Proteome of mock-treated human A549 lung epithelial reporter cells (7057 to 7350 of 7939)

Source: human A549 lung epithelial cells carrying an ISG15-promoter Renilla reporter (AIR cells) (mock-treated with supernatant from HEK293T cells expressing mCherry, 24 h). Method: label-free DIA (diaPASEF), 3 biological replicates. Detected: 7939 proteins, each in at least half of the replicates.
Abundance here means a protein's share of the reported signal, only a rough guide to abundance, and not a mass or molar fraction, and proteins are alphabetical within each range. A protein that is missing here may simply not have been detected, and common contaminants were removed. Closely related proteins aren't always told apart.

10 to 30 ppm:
ABCB6, ATP-binding cassette sub-family B member 6
ACOT4, Peroxisomal succinyl-coenzyme A thioesterase
ACTR6, Actin-related protein 6
ADCY6, Adenylate cyclase type 6
AFG1L, AFG1-like ATPase
ALG3, Dol-P-Man:Man(5)GlcNAc(2)-PP-Dol alpha-1,3-mannosyltransferase
ANKRD10, Ankyrin repeat domain-containing protein 10
ANKRD12, Ankyrin repeat domain-containing protein 12
APBB1IP, Amyloid beta A4 precursor protein-binding family B member 1-interacting protein
ARHGAP27, Rho GTPase-activating protein 27
ARL4C, ADP-ribosylation factor-like protein 4C
ARL5A, ADP-ribosylation factor-like protein 5A
ATAD3B, ATPase family AAA domain-containing protein 3B
ATG2B, Autophagy-related protein 2 homolog B
ATP8B1, Phospholipid-transporting ATPase IC
BAZ2B, Bromodomain adjacent to zinc finger domain protein 2B
BCDIN3D, RNA 5'-monophosphate methyltransferase
BCL11B, B-cell lymphoma/leukemia 11B
BCO1, Beta,beta-carotene 15,15'-dioxygenase
BDH1, D-beta-hydroxybutyrate dehydrogenase, mitochondrial
BMI1, Polycomb complex protein BMI-1
BRCA2, Breast cancer type 2 susceptibility protein
BTN2A1, Butyrophilin subfamily 2 member A1
C1orf43, Protein C1orf43
C2orf69, Mitochondrial protein C2orf69
C7orf25, UPF0415 protein C7orf25
CABIN1, Calcineurin-binding protein cabin-1
CAPRIN2, Caprin-2
CBLL1, E3 ubiquitin-protein ligase Hakai
CCDC82, Coiled-coil domain-containing protein 82
CD99, CD99 antigen
CDK13, Cyclin-dependent kinase 13
CDKL5, Cyclin-dependent kinase-like 5
CENPI, Centromere protein I
CEP128, Centrosomal protein of 128 kDa
CEP135, Centrosomal protein of 135 kDa
CEP72, Centrosomal protein of 72 kDa
CES3, Carboxylesterase 3
CHD6, Chromodomain-helicase-DNA-binding protein 6
CHKB, Choline/ethanolamine kinase
CHST12, Carbohydrate sulfotransferase 12
CKAP2, Cytoskeleton-associated protein 2
CLDN1, Claudin-1
CLDND1, Claudin domain-containing protein 1
CLIP4, CAP-Gly domain-containing linker protein 4
CLSPN, Claspin
CNST, Consortin
COL5A2, Collagen alpha-2(V) chain
COMMD7, COMM domain-containing protein 7
COQ10B, Coenzyme Q-binding protein COQ10 homolog B, mitochondrial
COQ9, Ubiquinone biosynthesis protein COQ9, mitochondrial
CRY2, Cryptochrome-2
CSPP1, Centrosome and spindle pole-associated protein 1
CTH, Cystathionine gamma-lyase
DAPK2, Death-associated protein kinase 2
DDAH1, N(G),N(G)-dimethylarginine dimethylaminohydrolase 1
DDX11L8, Putative ATP-dependent DNA helicase DDX11-like protein 8
DEPDC1B, DEP domain-containing protein 1B
DEPDC5, GATOR1 complex protein DEPDC5
DEPTOR, DEP domain-containing mTOR-interacting protein
DIPK1A, Divergent protein kinase domain 1A
DKK1, Dickkopf-related protein 1
DMWD, Dystrophia myotonica WD repeat-containing protein
DNAAF3, Dynein axonemal assembly factor 3
DNASE1L1, Deoxyribonuclease-1-like 1
DOCK11, Dedicator of cytokinesis protein 11
DPYSL5, Dihydropyrimidinase-related protein 5
DSTYK, Dual serine/threonine and tyrosine protein kinase
DTX3L, E3 ubiquitin-protein ligase DTX3L
DUS4L, tRNA-dihydrouridine(20a/20b) synthase [NAD(P)+]-like
E2F3, Transcription factor E2F3
FAM161A, Protein FAM161A
FANCB, Fanconi anemia group B protein
FANCG, Fanconi anemia group G protein
FBXL17, F-box/LRR-repeat protein 17
FBXW11, F-box/WD repeat-containing protein 11
FBXW8, F-box/WD repeat-containing protein 8
FEM1A, Protein fem-1 homolog A
FGD1, FYVE, RhoGEF and PH domain-containing protein 1
FGFR1, Fibroblast growth factor receptor 1
FLYWCH1, FLYWCH-type zinc finger-containing protein 1
FMN2, Formin-2
FMNL3, Formin-like protein 3
FNIP1, Folliculin-interacting protein 1
GABPB1, GA-binding protein subunit beta-1
GAS2L1, GAS2-like protein 1
GATD3B
GBA2, Non-lysosomal glucosylceramidase
GGA3, ADP-ribosylation factor-binding protein GGA3
GID8, Glucose-induced degradation protein 8 homolog
GLCCI1, Glucocorticoid-induced transcript 1 protein
GMEB2, Glucocorticoid modulatory element-binding protein 2
GMIP, GEM-interacting protein
GON4L, GON-4-like protein
HACD1, Very-long-chain (3R)-3-hydroxyacyl-CoA dehydratase 1
HASPIN, Serine/threonine-protein kinase haspin
HECTD4, Probable E3 ubiquitin-protein ligase HECTD4
HUS1, Checkpoint protein HUS1
IFNAR2, Interferon alpha/beta receptor 2
IGFBP6, Insulin-like growth factor-binding protein 6
INO80D, INO80 complex subunit D
INPP4B, Inositol polyphosphate 4-phosphatase type II
INPP5B, Type II inositol 1,4,5-trisphosphate 5-phosphatase
IRF2, Interferon regulatory factor 2
IRF5, Interferon regulatory factor 5
JADE2, E3 ubiquitin-protein ligase Jade-2
KAT2A, Histone acetyltransferase KAT2A
KAT5, Histone acetyltransferase KAT5
KATNIP, Katanin-interacting protein
KDELR2, ER lumen protein-retaining receptor 2
KDM1B, Lysine-specific histone demethylase 2
KIAA0930, Uncharacterized protein KIAA0930
KLHL9, Kelch-like protein 9
LGALS7, Galectin-7
LIPH, Lipase member H
LIX1L, LIX1-like protein
LRCH3, DISP complex protein LRCH3
LRP11, Low-density lipoprotein receptor-related protein 11
LRR1, Leucine-rich repeat protein 1
LRRC49, Leucine-rich repeat-containing protein 49
LRRK2, Leucine-rich repeat serine/threonine-protein kinase 2
LYSMD1, LysM and putative peptidoglycan-binding domain-containing protein 1
LZTR1, Leucine-zipper-like transcriptional regulator 1
MAFK, Transcription factor MafK
MAN2A2, Alpha-mannosidase 2x
MANEAL, Glycoprotein endo-alpha-1,2-mannosidase-like protein
MAP3K4, Mitogen-activated protein kinase kinase kinase 4
MAP3K6, Mitogen-activated protein kinase kinase kinase 6
MAST3, Microtubule-associated serine/threonine-protein kinase 3
MB21D2, Nucleotidyltransferase MB21D2
MBD4, Methyl-CpG-binding domain protein 4
MBTD1, MBT domain-containing protein 1
MCUR1, Mitochondrial calcium uniporter regulator 1
MED31, Mediator of RNA polymerase II transcription subunit 31
MED8, Mediator of RNA polymerase II transcription subunit 8
METAP1D, Methionine aminopeptidase 1D, mitochondrial
METTL22, Methyltransferase-like protein 22
MICALL2, MICAL-like protein 2
MIER3, Mesoderm induction early response protein 3
MLH3, DNA mismatch repair protein Mlh3
MMADHC, Cobalamin trafficking protein CblD
MNX1, Motor neuron and pancreas homeobox protein 1
MPPE1, Metallophosphoesterase 1
MROH1, Maestro heat-like repeat-containing protein family member 1
MRPS18A, Large ribosomal subunit protein mL66
MTERF1, Transcription termination factor 1, mitochondrial
MTMR3, Phosphatidylinositol-3,5-bisphosphate 3-phosphatase MTMR3
MTRF1L, Peptide chain release factor 1-like, mitochondrial
MYO1D, Unconventional myosin-Id
NAV1, Neuron navigator 1
NCAPH2, Condensin-2 complex subunit H2
NDST2, Bifunctional heparan sulfate N-deacetylase/N-sulfotransferase 2
NDUFAF6, NADH dehydrogenase (ubiquinone) complex I, assembly factor 6
NFATC3, Nuclear factor of activated T-cells, cytoplasmic 3
NHEJ1, Non-homologous end-joining factor 1
NMRK1, Nicotinamide riboside kinase 1
NR4A1, Nuclear receptor subfamily 4immunitygroup A member 1
NRG1, Pro-neuregulin-1, membrane-bound isoform
NRIP1, Nuclear receptor-interacting protein 1
NT5M, 5'(3')-deoxyribonucleotidase, mitochondrial
ODC1, Ornithine decarboxylase
PACC1, Proton-activated chloride channel
PCED1B, PC-esterase domain-containing protein 1B
PCMTD1, Protein-L-isoaspartate O-methyltransferase domain-containing protein 1
PER2, Period circadian protein homolog 2
PHLPP1, PH domain leucine-rich repeat-containing protein phosphatase 1
PHYKPL, 5-phosphohydroxy-L-lysine phospho-lyase
PI4KB, Phosphatidylinositol 4-kinase beta
PIAS1, E3 SUMO-protein ligase PIAS1
PITPNM1, Membrane-associated phosphatidylinositol transfer protein 1
PLAUR, Urokinase plasminogen activator surface receptor
PLCD4, 1-phosphatidylinositol 4,5-bisphosphate phosphodiesterase delta-4
PLCL2, Inactive phospholipase C-like protein 2
PLEKHA2, Pleckstrin homology domain-containing family A member 2
PLEKHH2, Pleckstrin homology domain-containing family H member 2
PLEKHN1, Pleckstrin homology domain-containing family N member 1
PLPP3, Phospholipid phosphatase 3
PLSCR4, Phospholipid scramblase 4
PPL, Periplakin
PPP1R13B, Apoptosis-stimulating of p53 protein 1
PPP1R9A, Neurabin-1
PRIMPOL, DNA-directed primase/polymerase protein
PRKCH, Protein kinase C eta type
PRKRIP1, PRKR-interacting protein 1
PSEN1, Presenilin-1
PTK2B, Protein-tyrosine kinase 2-beta
PTK7, Inactive tyrosine-protein kinase 7
PTPN18, Tyrosine-protein phosphatase non-receptor type 18
PTPN21, Tyrosine-protein phosphatase non-receptor type 21
PWWP2B, PWWP domain-containing protein 2B
PXMP2, Peroxisomal membrane protein 2
RAB28, Ras-related protein Rab-28
RAPGEF1, Rap guanine nucleotide exchange factor 1
RASA2, Ras GTPase-activating protein 2
RASSF8, Ras association domain-containing protein 8
RBPJ, Recombining binding protein suppressor of hairless
RC3H1, Roquin-1
RECQL4, ATP-dependent DNA helicase Q4
RELL1, RELT-like protein 1
RFWD3, E3 ubiquitin-protein ligase RFWD3
RFX5, DNA-binding protein RFX5
RGS12, Regulator of G-protein signaling 12
RGS19, Regulator of G-protein signaling 19
RLF, Zinc finger protein Rlf
RNF114, E3 ubiquitin-protein ligase RNF114
RNF13, E3 ubiquitin-protein ligase RNF13
RPGRIP1L, Protein fantom
RPUSD2, Pseudouridylate synthase RPUSD2
RYBP, RING1 and YY1-binding protein
S1PR3, Sphingosine 1-phosphate receptor 3
SANBR, SANT and BTB domain regulator of class switch recombination
SAPCD2, Suppressor APC domain-containing protein 2
SBF2, Myotubularin-related protein 13
SDCCAG8, Serologically defined colon cancer antigen 8
SENP7, Sentrin-specific protease 7
SETD2, Histone-lysine N-methyltransferase SETD2
SF3B5, Splicing factor 3B subunit 5
SFR1, Swi5-dependent recombination DNA repair protein 1 homolog
SLC26A6, Solute carrier family 26 member 6
SLC2A13, Proton myo-inositol cotransporter
SLMAP, Sarcolemmal membrane-associated protein
SMDT1, Essential MCU regulator, mitochondrial
SMPDL3B, Acid sphingomyelinase-like phosphodiesterase 3b
SMURF2, E3 ubiquitin-protein ligase SMURF2
SNAPC1, snRNA-activating protein complex subunit 1
SNUPN, Snurportin-1
SNX25, Sorting nexin-25
SPDEF, SAM pointed domain-containing Ets transcription factor
SPHK2, Sphingosine kinase 2
SPOP, Speckle-type POZ protein
SPTBN2, Spectrin beta chain, non-erythrocytic 2
SSH2, Protein phosphatase Slingshot homolog 2
STARD10, START domain-containing protein 10
STARD5, StAR-related lipid transfer protein 5
STS, Steryl-sulfatase
STXBP5, Syntaxin-binding protein 5
SURF6, Surfeit locus protein 6
SYBU, Syntabulin
TAF8, Transcription initiation factor TFIID subunit 8
TATDN2, 3'-5' RNA nuclease TATDN2
TATDN3, Deoxyribonuclease TATDN3
TBC1D12, TBC1 domain family member 12
TBC1D30, TBC1 domain family member 30
TBC1D7, TBC1 domain family member 7
TBX18, T-box transcription factor TBX18
TBX3, T-box transcription factor TBX3
TCEA2, Transcription elongation factor A protein 2
TCHP, Trichoplein keratin filament-binding protein
THAP4, Peroxynitrite isomerase THAP4
TIGD2, Tigger transposable element-derived protein 2
TINF2, TERF1-interacting nuclear factor 2
TMC7, Transmembrane channel-like protein 7
TMCO6, Transmembrane and coiled-coil domain-containing protein 6
TNK2, Activated CDC42 kinase 1
TNKS, Poly [ADP-ribose] polymerase tankyrase-1
TNRC18, Trinucleotide repeat-containing gene 18 protein
TNS4, Tensin-4
TRAK2, Trafficking kinesin-binding protein 2
TRIM24, Transcription intermediary factor 1-alpha
TRIT1, tRNA dimethylallyltransferase
TRPC4AP, Short transient receptor potential channel 4-associated protein
TTC12, Tetratricopeptide repeat protein 12
TULP3, Tubby-related protein 3
TUT1, Speckle targeted PIP5K1A-regulated poly(A) polymerase
UAP1L1, UDP-N-acetylhexosamine pyrophosphorylase-like protein 1
UBE2J2, Ubiquitin-conjugating enzyme E2 J2
UBE2L6, Ubiquitin/ISG15-conjugating enzyme E2 L6
UNC93B1, Protein unc-93 homolog B1
UQCC3, Ubiquinol-cytochrome-c reductase complex assembly factor 3
USP1, Ubiquitin carboxyl-terminal hydrolase 1
USP53, Ubiquitin carboxyl-terminal hydrolase 53
VMA12, Vacuolar ATPase assembly protein VMA12
WDR47, WD repeat-containing protein 47
WDTC1, WD and tetratricopeptide repeats protein 1
WWOX, WW domain-containing oxidoreductase
Y-FGCZCont00311
Y-FGCZCont00323
Y-FGCZCont00334
Y-FGCZCont00366
YAP1, Transcriptional coactivator YAP1
YIF1B, Protein YIF1B
YY1AP1, YY1-associated protein 1
ZBTB21, Zinc finger and BTB domain-containing protein 21
ZBTB4, Zinc finger and BTB domain-containing protein 4
ZC3H12A, Endoribonuclease ZC3H12A
ZDHHC18, Palmitoyltransferase ZDHHC18
ZFP36, mRNA decay activator protein ZFP36
ZNF146, Zinc finger protein OZF
ZNF219, Zinc finger protein 219
ZNF280C, Zinc finger protein 280C
ZNF446, Zinc finger protein 446
ZNF672, Zinc finger protein 672
ZNF800, Zinc finger protein 800
ZNF845, Zinc finger protein 845